# Deoxyribonuclease-2-beta (DNASE2B) in Homo sapiens

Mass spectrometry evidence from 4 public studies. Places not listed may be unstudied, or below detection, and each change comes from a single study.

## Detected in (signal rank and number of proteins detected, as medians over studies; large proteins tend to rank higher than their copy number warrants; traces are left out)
skeletal muscle fibers  rank 920 of 1900 (2 studies, 670 to 1200)
bone marrow mesenchymal stromal cells  rank 3000 of 5800 (1 study)
synovial fibroblasts  rank 3400 of 6000 (1 study)

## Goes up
chronic heat stress 39 °C for 1 day vs 37 °C, wild type, in human HEK293T cells: 1.6× (n=3)